== pamn-1 – Probable peptidyl-glycine alpha-amidating monooxygenase pamn-1, Caenorhabditis elegans [P83388] ==

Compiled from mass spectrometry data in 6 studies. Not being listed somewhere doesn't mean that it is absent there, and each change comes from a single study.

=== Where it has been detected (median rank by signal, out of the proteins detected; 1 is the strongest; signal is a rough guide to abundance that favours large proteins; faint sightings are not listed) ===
- young adult [rank 2900 of 5200 (2 studies, 2400 to 3300)]
- whole organism [rank 3700 of 5300 (1 study)]
- L4 larva [rank 3900 of 6000 (1 study)]

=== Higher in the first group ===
- whole adult Caenorhabditis elegans worms fed E. coli HT115 | adult day 12 vs adult day 2, both control RNAi | 1.9× (n=5)

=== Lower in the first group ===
- whole adult C. elegans worms | day 5 vs day 1 of adulthood, wild type | 2.3× (n=4)